## ADAMTS16, A disintegrin and metalloproteinase with thrombospondin motifs 16, Homo sapiens

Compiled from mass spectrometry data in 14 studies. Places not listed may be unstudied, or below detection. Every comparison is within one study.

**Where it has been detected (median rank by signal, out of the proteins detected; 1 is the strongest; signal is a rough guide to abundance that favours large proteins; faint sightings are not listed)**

  midbrain organoids	rank 720 of 6300 (1 study)
  lens capsule	rank 270 of 680 (2 studies, 260 to 280)
  anterior lens capsule	rank 2100 of 5500 (1 study)
  iPSC-derived astrocytes (Homo sapiens with JC polyomavirus)	rank 3200 of 7600 (1 study)
  Merkel cell carcinoma xenograft tumor (Homo sapiens with Mus musculus)	rank 4000 of 11000 (1 study)
  iPSC-derived astrocytes	rank 4200 of 6800 (2 studies, 3600 to 4800)
  blastocyst	rank 4000 of 5800 (1 study)
  iPSC-derived cardiomyocytes	rank 7600 of 11000 (1 study)

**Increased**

  embryoid body differentiation vs undifferentiated stem cells, in embryoid bodies differentiated from human H9 embryonic stem cells vs human H9 embryonic stem cells: 2.9-fold (n=3)

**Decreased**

  induced hepatocytes vs iPSCs, both control, in induced hepatocytes differentiated from human iPSCs in culture vs human induced pluripotent stem cells: quantified only in iPSC control (n=5)
  large cell neuroendocrine carcinoma vs adenocarcinoma, in early-stage non-small cell lung cancer tumours: 1.6-fold (n=10)
  temozolomide for 21 days vs untreated, in human U251 glioblastoma cells under continuous temozolomide treatment: 1.5-fold (n=5)